I79_012731 (BAT2 domain-containing protein 1) in Cricetulus griseus [G3HPL6]

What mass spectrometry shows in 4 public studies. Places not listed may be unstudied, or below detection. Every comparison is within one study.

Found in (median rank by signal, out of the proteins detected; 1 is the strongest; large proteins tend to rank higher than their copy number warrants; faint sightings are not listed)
CHO-K1GS cells; rank 410 of 4700 (1 study)
CHO-K1 cells; rank 710 of 4400 (3 studies, 660 to 1100)

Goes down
non-antibody-producing CHO-K1GS cells grown in shake-flask culture; stationary phase (168 h) vs exponential growth phase (96 h): 1.6× (n=4)

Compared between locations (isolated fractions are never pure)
Cricetulus griseus CHO-K1 cells; small extracellular vesicles vs soluble host cell protein, late death phase: quantified only in HCP late death (n=2)